Calpain-7 (Capn7), Rattus norvegicus

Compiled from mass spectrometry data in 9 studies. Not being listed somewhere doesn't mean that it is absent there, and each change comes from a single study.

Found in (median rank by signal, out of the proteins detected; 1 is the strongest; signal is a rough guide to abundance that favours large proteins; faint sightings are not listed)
* INS-1E cells — no. 3100 of 10000 (1 study)
* spinal cord — no. 3000 of 6700 (2 studies, 2300 to 3700)
* frontal cortex — no. 3500 of 6700 (1 study)
* trigeminal ganglion — no. 3300 of 4800 (1 study)
* heart — no. 4300 of 6700 (1 study)
* hippocampus — no. 5200 of 8500 (2 studies, 4500 to 5800)
* neurointermediate lobe of pituitary — no. 5100 of 7800 (1 study)

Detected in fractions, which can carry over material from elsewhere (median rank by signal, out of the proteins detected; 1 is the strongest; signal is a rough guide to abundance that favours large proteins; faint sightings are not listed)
* INS-1E cells, cytoplasm — no. 1600 of 6800 (1 study)

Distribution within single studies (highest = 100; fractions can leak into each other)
* fractions of INS-1E cells: cytoplasm 100, whole 38, nucleus 10, membranes 6

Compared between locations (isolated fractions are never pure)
* cytoplasm vs total lysate [Rattus norvegicus INS-1E cells]: 2x higher (n=3)
* membrane fraction vs total lysate [Rattus norvegicus INS-1E cells]: 7.3x lower (n=3)
* nucleus vs total lysate [Rattus norvegicus INS-1E cells]: 4x lower (n=3)